# Proteins in whole-cell lysate of cultured human umbilical vein endothelial cells (HUVEC) (1 to 310 of 4344)

Endothelial cells were isolated from human umbilical cords and grown in culture, then detached and lysed. The lysate was separated on a gel, cut into slices and digested for label-free mass spectrometry. The study was part of an effort to track vimentin, an intermediate filament protein, between the cell interior, the culture medium and the matrix the cells leave behind.

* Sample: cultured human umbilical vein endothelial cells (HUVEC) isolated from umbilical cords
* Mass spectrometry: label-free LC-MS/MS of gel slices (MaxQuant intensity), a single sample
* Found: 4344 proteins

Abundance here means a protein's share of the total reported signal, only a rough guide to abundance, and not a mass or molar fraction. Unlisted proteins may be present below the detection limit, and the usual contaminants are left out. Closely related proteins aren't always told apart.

1. VIM (Vimentin): 5.1%
2. ACTB (Actin, cytoplasmic 1): 3.3%
3. MYH9 (Myosin-9): 2.6%
4. ANXA2/ANXA2P2 (Annexin A2): 1.6%
5. GAPDH (Glyceraldehyde-3-phosphate dehydrogenase): 1.5%
6. KRT7 (Keratin, type II cytoskeletal 7): 1.4%
7. FLNB (Filamin-B): 1.2%
8. FLNA (Filamin-A): 1.1%
9. ENO1 (Alpha-enolase): 1.1%
10. PKM (Pyruvate kinase PKM): 1.1%
11. HSPA8 (Heat shock cognate 71 kDa protein): 1%
12. TUBA1B (Tubulin alpha-1B chain): 0.98%
13. EEF1A1/EEF1A1P5 (Elongation factor 1-alpha 1): 0.96%
14. EEF2 (Elongation factor 2): 0.93%
15. KRT18 (Keratin, type I cytoskeletal 18): 0.87%
16. HSP90AA1 (Heat shock protein HSP 90-alpha): 0.84%
17. HSPA5 (Endoplasmic reticulum chaperone BiP): 0.78%
18. HSP90AB1 (Heat shock protein HSP 90-beta): 0.75%
19. LMNA (Prelamin-A/C): 0.68%
20. TUBB2A/TUBB2B (Tubulin beta-2A chain): 0.67%
21. PLEC (Plectin): 0.64%
22. AHNAK (Neuroblast differentiation-associated protein AHNAK): 0.62%
23. P4HB (Protein disulfide-isomerase): 0.61%
24. HSP90B1 (Endoplasmin): 0.51%
25. FN1 (Fibronectin): 0.5%
26. ANXA1 (Annexin A1): 0.48%
27. MSN (Moesin): 0.48%
28. ACTN4 (Alpha-actinin-4): 0.47%
29. TXNDC5 (Thioredoxin domain-containing protein 5): 0.45%
30. TAGLN (Transgelin): 0.44%
31. LGALS1 (Galectin-1): 0.44%
32. ALDOA (Fructose-bisphosphate aldolase A): 0.44%
33. EIF4A1 (Eukaryotic initiation factor 4A-I): 0.43%
34. PRDX1 (Peroxiredoxin-1): 0.43%
35. TLN1 (Talin-1): 0.43%
36. CLTC (Clathrin heavy chain 1): 0.42%
37. PDIA3 (Protein disulfide-isomerase A3): 0.39%
38. PPIA (Peptidyl-prolyl cis-trans isomerase A): 0.39%
39. TUBB4B (Tubulin beta-4B chain): 0.38%
40. LDHA (L-lactate dehydrogenase A chain): 0.37%
41. TAGLN2 (Transgelin-2): 0.37%
42. H2BC14/H2BC15/H2BC9/… (Histone H2B type 1-M): 0.36%
43. ACTA1/ACTC1/ACTG2/… (Actin, alpha skeletal muscle): 0.36%
44. VCP (Transitional endoplasmic reticulum ATPase): 0.35%
45. CKAP4 (Cytoskeleton-associated protein 4): 0.35%
46. ACTN1 (Alpha-actinin-1): 0.34%
47. SERPINH1 (Serpin H1): 0.34%
48. PFN1 (Profilin-1): 0.34%
49. H4C1 (Histone H4): 0.34%
50. DYNC1H1 (Cytoplasmic dynein 1 heavy chain 1): 0.33%
51. ANXA5 (Annexin A5): 0.32%
52. CFL1 (Cofilin-1): 0.31%
53. DPYSL3 (Dihydropyrimidinase-related protein 3): 0.3%
54. YWHAZ (14-3-3 protein zeta/delta): 0.3%
55. HNRNPA2B1 (Heterogeneous nuclear ribonucleoproteins A2/B1): 0.28%
56. PFKP (ATP-dependent 6-phosphofructokinase, platelet type): 0.28%
57. RPS27A/UBB/UBC (Ubiquitin-ribosomal protein eS31 fusion protein): 0.28%
58. TPI1 (Triosephosphate isomerase): 0.27%
59. TPM1 (Tropomyosin alpha-1 chain): 0.26%
60. ANXA6 (Annexin A6): 0.26%
61. ATP5F1A (ATP synthase F(1) complex subunit alpha, mitochondrial): 0.26%
62. VCL (Vinculin): 0.26%
63. SPTAN1 (Spectrin alpha chain, non-erythrocytic 1): 0.25%
64. HSPD1 (60 kDa heat shock protein, mitochondrial): 0.25%
65. THBS1 (Thrombospondin-1): 0.24%
66. PLS3 (Plastin-3): 0.24%
67. TGM2 (Protein-glutamine gamma-glutamyltransferase 2): 0.24%
68. PDIA4 (Protein disulfide-isomerase A4): 0.24%
69. LDHB (L-lactate dehydrogenase B chain): 0.24%
70. RPS3A (Small ribosomal subunit protein eS1): 0.23%
71. EEF1G (Elongation factor 1-gamma): 0.23%
72. PPIB (Peptidyl-prolyl cis-trans isomerase B): 0.23%
73. PGK1 (Phosphoglycerate kinase 1): 0.23%
74. HNRNPK (Heterogeneous nuclear ribonucleoprotein K): 0.22%
75. GDI2 (Rab GDP dissociation inhibitor beta): 0.22%
76. H3C1/H3C15/H3-4/… (Histone H3.1): 0.22%
77. YWHAE (14-3-3 protein epsilon): 0.22%
78. ATP5F1B (ATP synthase F(1) complex subunit beta, mitochondrial): 0.22%
79. C4B (Complement C4-B): 0.21%
80. RPS3 (Small ribosomal subunit protein uS3): 0.21%
81. SPTBN1 (Spectrin beta chain, non-erythrocytic 1): 0.21%
82. CCT8 (T-complex protein 1 subunit theta): 0.2%
83. CALR (Calreticulin): 0.2%
84. WDR1 (WD repeat-containing protein 1): 0.2%
85. HSPB1 (Heat shock protein beta-1): 0.2%
86. RPSA (Small ribosomal subunit protein uS2): 0.19%
87. NPM1 (Nucleophosmin): 0.19%
88. CAP1 (Adenylyl cyclase-associated protein 1): 0.19%
89. HNRNPA1/HNRNPA1L2 (Heterogeneous nuclear ribonucleoprotein A1): 0.19%
90. MYL12A/MYL12B (Myosin regulatory light chain 12A): 0.18%
91. TKT (Transketolase): 0.18%
92. MYL6 (Myosin light polypeptide 6): 0.18%
93. PABPC1 (Polyadenylate-binding protein 1): 0.17%
94. NCL (Nucleolin): 0.17%
95. MDH2 (Malate dehydrogenase, mitochondrial): 0.17%
96. NME2 (Nucleoside diphosphate kinase B): 0.17%
97. PDLIM5 (PDZ and LIM domain protein 5): 0.17%
98. CLIC1 (Chloride intracellular channel protein 1): 0.17%
99. UBA1 (Ubiquitin-like modifier-activating enzyme 1): 0.17%
100. IQGAP1 (Ras GTPase-activating-like protein IQGAP1): 0.17%
101. CCT5 (T-complex protein 1 subunit epsilon): 0.16%
102. FSCN1 (Fascin): 0.16%
103. CSRP1 (Cysteine and glycine-rich protein 1): 0.16%
104. FLNC (Filamin-C): 0.16%
105. CSE1L (Exportin-2): 0.16%
106. CCT2 (T-complex protein 1 subunit beta): 0.16%
107. TPM4 (Tropomyosin alpha-4 chain): 0.15%
108. PDIA6 (Protein disulfide-isomerase A6): 0.15%
109. CCT7 (T-complex protein 1 subunit eta): 0.15%
110. XRCC5 (X-ray repair cross-complementing protein 5): 0.15%
111. RACK1 (Small ribosomal subunit protein RACK1): 0.15%
112. RRBP1 (Ribosome-binding protein 1): 0.15%
113. EIF5A/EIF5AL1/EIF5A2 (Eukaryotic translation initiation factor 5A-1): 0.14%
114. GSTP1 (Glutathione S-transferase P): 0.14%
115. VDAC1 (Non-selective voltage-gated ion channel VDAC1): 0.14%
116. EEF1D (Elongation factor 1-delta): 0.14%
117. PRKDC (DNA-dependent protein kinase catalytic subunit): 0.14%
118. SULT1E1 (Sulfotransferase 1E1): 0.14%
119. RAN (GTP-binding nuclear protein Ran): 0.14%
120. CCT4 (T-complex protein 1 subunit delta): 0.14%
121. PGAM1 (Phosphoglycerate mutase 1): 0.14%
122. RPS4X (Small ribosomal subunit protein eS4, X isoform): 0.14%
123. SERPINE1 (Plasminogen activator inhibitor 1): 0.14%
124. HNRNPC/HNRNPCL1 (Heterogeneous nuclear ribonucleoproteins C1/C2): 0.14%
125. RPL10A (Large ribosomal subunit protein uL1): 0.14%
126. IGLL5/IGLC1 (Immunoglobulin lambda-like polypeptide 5): 0.14%
127. RTN4 (Reticulon-4): 0.14%
128. TXNRD1 (Thioredoxin reductase 1, cytoplasmic): 0.13%
129. H2AZ2/H2AZ1 (Histone H2A.V): 0.13%
130. MYH10 (Myosin-10): 0.13%
131. CCT3 (T-complex protein 1 subunit gamma): 0.13%
132. RPL4 (Large ribosomal subunit protein uL4): 0.13%
133. XRCC6 (X-ray repair cross-complementing protein 6): 0.13%
134. POTEE/POTEF (POTE ankyrin domain family member E): 0.13%
135. RPL7A (Large ribosomal subunit protein eL8): 0.13%
136. TCP1 (T-complex protein 1 subunit alpha): 0.13%
137. SYNCRIP (Heterogeneous nuclear ribonucleoprotein Q): 0.13%
138. HNRNPU (Heterogeneous nuclear ribonucleoprotein U): 0.13%
139. MAP1B (Microtubule-associated protein 1B): 0.13%
140. HNRNPM (Heterogeneous nuclear ribonucleoprotein M): 0.13%
141. APOE (Apolipoprotein E): 0.12%
142. PLOD2 (Procollagen-lysine,2-oxoglutarate 5-dioxygenase 2): 0.12%
143. TPM3 (Tropomyosin alpha-3 chain): 0.12%
144. CALD1 (Caldesmon): 0.12%
145. RPS18 (Small ribosomal subunit protein uS13): 0.12%
146. RPL12 (Large ribosomal subunit protein uL11): 0.12%
147. MYOF (Myoferlin): 0.12%
148. SND1 (Staphylococcal nuclease domain-containing protein 1): 0.12%
149. CFH (Complement factor H): 0.12%
150. LRRC59 (Leucine-rich repeat-containing protein 59): 0.12%
151. ILF3 (Interleukin enhancer-binding factor 3): 0.11%
152. TALDO1 (Transaldolase): 0.11%
153. RPS8 (Small ribosomal subunit protein eS8): 0.11%
154. HYOU1 (Hypoxia up-regulated protein 1): 0.11%
155. RPS11 (Small ribosomal subunit protein uS17): 0.11%
156. DDX17 (Probable ATP-dependent RNA helicase DDX17): 0.11%
157. HSPA9 (Stress-70 protein, mitochondrial): 0.11%
158. TUBB3 (Tubulin beta-3 chain): 0.11%
159. RPL3 (Large ribosomal subunit protein uL3): 0.11%
160. RPS20 (Small ribosomal subunit protein uS10): 0.11%
161. HNRNPH1 (Heterogeneous nuclear ribonucleoprotein H): 0.11%
162. RPN1 (Dolichyl-diphosphooligosaccharide--protein glycosyltransferase subunit 1): 0.11%
163. PA2G4 (Proliferation-associated protein 2G4): 0.11%
164. FASN (Fatty acid synthase): 0.11%
165. CS (Citrate synthase, mitochondrial): 0.11%
166. VDAC2 (Non-selective voltage-gated ion channel VDAC2): 0.11%
167. RPS9 (Small ribosomal subunit protein uS4): 0.11%
168. TUBB (Tubulin beta chain): 0.11%
169. RPL23A (Large ribosomal subunit protein uL23): 0.11%
170. UGDH (UDP-glucose 6-dehydrogenase): 0.11%
171. YBX1 (Y-box-binding protein 1): 0.11%
172. TFRC (Transferrin receptor protein 1): 0.1%
173. CCT6A (T-complex protein 1 subunit zeta): 0.1%
174. SFPQ (Splicing factor, proline- and glutamine-rich): 0.1%
175. ZYX (Zyxin): 0.1%
176. HDLBP (Vigilin): 0.1%
177. RAB1A (Ras-related protein Rab-1A): 0.1%
178. SLC25A5 (ADP/ATP translocase 2): 0.1%
179. PGD (6-phosphogluconate dehydrogenase, decarboxylating): 0.1%
180. GANAB (Neutral alpha-glucosidase AB): 0.1%
181. RPS19 (Small ribosomal subunit protein eS19): 0.1%
182. MAP4 (Microtubule-associated protein 4): 0.099%
183. SERPING1 (Plasma protease C1 inhibitor): 0.099%
184. CP (Ceruloplasmin): 0.098%
185. TUFM (Elongation factor Tu, mitochondrial): 0.098%
186. CANX (Calnexin): 0.097%
187. COPA (Coatomer subunit alpha): 0.097%
188. MVP (Major vault protein): 0.095%
189. RPL5 (Large ribosomal subunit protein uL18): 0.095%
190. H1-2/H1-4/H1-3 (Histone H1.2): 0.094%
191. UCHL1 (Ubiquitin carboxyl-terminal hydrolase isozyme L1): 0.094%
192. KPNB1 (Importin subunit beta-1): 0.093%
193. RPL7 (Large ribosomal subunit protein uL30): 0.093%
194. CAPZB (F-actin-capping protein subunit beta): 0.092%
195. PSMD2 (26S proteasome non-ATPase regulatory subunit 2): 0.092%
196. RPL6 (Large ribosomal subunit protein eL6): 0.092%
197. HMGB1/HMGB1P1 (High mobility group protein B1): 0.091%
198. SFN (14-3-3 protein sigma): 0.09%
199. PCBP1 (Poly(rC)-binding protein 1): 0.09%
200. GNAI2 (Guanine nucleotide-binding protein G(i) subunit alpha-2): 0.09%
201. COPG1 (Coatomer subunit gamma-1): 0.09%
202. DDX39B (Spliceosome RNA helicase DDX39B): 0.088%
203. CALM1 (Calmodulin): 0.088%
204. SERPINA3 (Alpha-1-antichymotrypsin): 0.087%
205. GPI (Glucose-6-phosphate isomerase): 0.087%
206. EIF4G1 (Eukaryotic translation initiation factor 4 gamma 1): 0.086%
207. NES (Nestin): 0.086%
208. GARS1 (Glycine--tRNA ligase): 0.085%
209. RPS25 (Small ribosomal subunit protein eS25): 0.083%
210. ACLY (ATP-citrate synthase): 0.083%
211. G6PD (Glucose-6-phosphate 1-dehydrogenase): 0.083%
212. RPL13 (Large ribosomal subunit protein eL13): 0.083%
213. IPO5 (Importin-5): 0.083%
214. RPS16 (Small ribosomal subunit protein uS9): 0.082%
215. DDX3X/DDX3Y (ATP-dependent RNA helicase DDX3X): 0.082%
216. ARPC2 (Actin-related protein 2/3 complex subunit 2): 0.082%
217. RPS12 (Small ribosomal subunit protein eS12): 0.082%
218. YWHAQ (14-3-3 protein theta): 0.082%
219. ACTR3 (Actin-related protein 3): 0.082%
220. RPLP0/RPLP0P6 (Large ribosomal subunit protein uL10): 0.082%
221. HNRNPL (Heterogeneous nuclear ribonucleoprotein L): 0.081%
222. GSN (Gelsolin): 0.081%
223. ATP1A1 (Sodium/potassium-transporting ATPase subunit alpha-1): 0.081%
224. GOT2 (Aspartate aminotransferase, mitochondrial): 0.081%
225. LRPPRC (Leucine-rich PPR motif-containing protein, mitochondrial): 0.081%
226. NNMT (Nicotinamide N-methyltransferase): 0.08%
227. RPL11 (Large ribosomal subunit protein uL5): 0.08%
228. PARK7 (Parkinson disease protein 7): 0.079%
229. AHCY (Adenosylhomocysteinase): 0.079%
230. PTBP1 (Polypyrimidine tract-binding protein 1): 0.079%
231. EPRS1 (Bifunctional glutamate/proline--tRNA ligase): 0.079%
232. YWHAB (14-3-3 protein beta/alpha): 0.079%
233. STIP1 (Stress-induced-phosphoprotein 1): 0.079%
234. CAPN2 (Calpain-2 catalytic subunit): 0.078%
235. STAT1 (Signal transducer and activator of transcription 1-alpha/beta): 0.078%
236. ACTR2 (Actin-related protein 2): 0.077%
237. PRDX6 (Peroxiredoxin-6): 0.077%
238. TUBB6 (Tubulin beta-6 chain): 0.077%
239. CD59 (CD59 glycoprotein): 0.076%
240. RPL26 (Large ribosomal subunit protein uL24): 0.076%
241. HSPA4 (Heat shock 70 kDa protein 4): 0.076%
242. ATIC (Bifunctional purine biosynthesis protein ATIC): 0.076%
243. RNH1 (Ribonuclease inhibitor): 0.075%
244. VAT1 (Synaptic vesicle membrane protein VAT-1 homolog): 0.075%
245. PRDX2 (Peroxiredoxin-2): 0.075%
246. EIF3A (Eukaryotic translation initiation factor 3 subunit A): 0.074%
247. CALU (Calumenin): 0.074%
248. RPS13 (Small ribosomal subunit protein uS15): 0.074%
249. COPB2 (Coatomer subunit beta'): 0.073%
250. SET (Protein SET): 0.073%
251. RPS14 (Small ribosomal subunit protein uS11): 0.072%
252. RAC1/RAC3 (Ras-related C3 botulinum toxin substrate 1): 0.072%
253. SEC31A (Protein transport protein Sec31A): 0.072%
254. RPS7 (Small ribosomal subunit protein eS7): 0.072%
255. RPS5 (Small ribosomal subunit protein uS7): 0.071%
256. ARHGDIA (Rho GDP-dissociation inhibitor 1): 0.071%
257. HSPH1 (Heat shock protein 105 kDa): 0.07%
258. CTNNA1 (Catenin alpha-1): 0.07%
259. RPL30 (Large ribosomal subunit protein eL30): 0.07%
260. ACADVL (Very long-chain specific acyl-CoA dehydrogenase, mitochondrial): 0.07%
261. HNRNPA3 (Heterogeneous nuclear ribonucleoprotein A3): 0.069%
262. PSMD11 (26S proteasome non-ATPase regulatory subunit 11): 0.069%
263. CNN2 (Calponin-2): 0.069%
264. EHD1 (EH domain-containing protein 1): 0.069%
265. LMNB1 (Lamin-B1): 0.068%
266. KIF5B (Kinesin-1 heavy chain): 0.067%
267. YWHAG (14-3-3 protein gamma): 0.067%
268. CLIC4 (Chloride intracellular channel protein 4): 0.067%
269. PAPSS2 (Bifunctional 3'-phosphoadenosine 5'-phosphosulfate synthase 2): 0.067%
270. HNRNPA0 (Heterogeneous nuclear ribonucleoprotein A0): 0.067%
271. EIF2S3/EIF2S3B (Eukaryotic translation initiation factor 2 subunit 3): 0.067%
272. ARPC1B (Actin-related protein 2/3 complex subunit 1B): 0.066%
273. PPP2R1A (Serine/threonine-protein phosphatase 2A 65 kDa regulatory subunit A alpha isoform): 0.066%
274. C4BPA (C4b-binding protein alpha chain): 0.065%
275. IKBIP (Inhibitor of nuclear factor kappa-B kinase-interacting protein): 0.065%
276. DHX9 (ATP-dependent RNA helicase A): 0.065%
277. APOD (Apolipoprotein D): 0.065%
278. RARS1 (Arginine--tRNA ligase, cytoplasmic): 0.065%
279. SERBP1 (SERPINE1 mRNA-binding protein 1): 0.065%
280. RPN2 (Dolichyl-diphosphooligosaccharide--protein glycosyltransferase subunit 2): 0.065%
281. PRKCSH (Glucosidase 2 subunit beta): 0.065%
282. ENG (Endoglin): 0.064%
283. AHNAK2 (Protein AHNAK2): 0.064%
284. ITGB1 (Integrin beta-1): 0.064%
285. NUDC (Nuclear migration protein nudC): 0.064%
286. EFEMP1 (EGF-containing fibulin-like extracellular matrix protein 1): 0.064%
287. HK1 (Hexokinase-1): 0.064%
288. PNP (Purine nucleoside phosphorylase): 0.063%
289. LMAN1 (Protein ERGIC-53): 0.063%
290. SEC23A (Protein transport protein Sec23A): 0.063%
291. DDX1 (ATP-dependent RNA helicase DDX1): 0.061%
292. HSPA1A (Heat shock 70 kDa protein 1A/1B): 0.061%
293. G3BP1 (Ras GTPase-activating protein-binding protein 1): 0.061%
294. PDCD6IP (Programmed cell death 6-interacting protein): 0.061%
295. MACF1 (Microtubule actin crosslinking factor 1): 0.06%
296. EIF3L (Eukaryotic translation initiation factor 3 subunit L): 0.06%
297. DDX21 (Nucleolar RNA helicase 2): 0.06%
298. GFPT1 (Glutamine--fructose-6-phosphate aminotransferase [isomerizing] 1): 0.06%
299. CORO1C (Coronin-1C): 0.06%
300. ECI2 (Enoyl-CoA delta isomerase 2): 0.06%
301. PPA1 (Inorganic pyrophosphatase): 0.059%
302. MAPRE1 (Microtubule-associated protein RP/EB family member 1): 0.059%
303. EEF1B2 (Elongation factor 1-beta): 0.059%
304. CAVIN1 (Caveolae-associated protein 1): 0.059%
305. NONO (Non-POU domain-containing octamer-binding protein): 0.059%
306. TPT1 (Translationally-controlled tumor protein): 0.059%
307. TUBA1C (Tubulin alpha-1C chain): 0.059%
308. UAP1 (UDP-N-acetylhexosamine pyrophosphorylase): 0.058%
309. RANGAP1 (Ran GTPase-activating protein 1): 0.058%
310. DDX5 (Probable ATP-dependent RNA helicase DDX5): 0.058%

Vimentin is the most abundant protein detected, ahead of cytoplasmic actin and non-muscle myosin-9. Below it the list is dominated by cytoskeletal proteins such as filamins, tubulin and plectin, along with glycolytic enzymes and chaperones. The cells were grown in medium containing bovine and human serum, so some serum proteins may have carried over.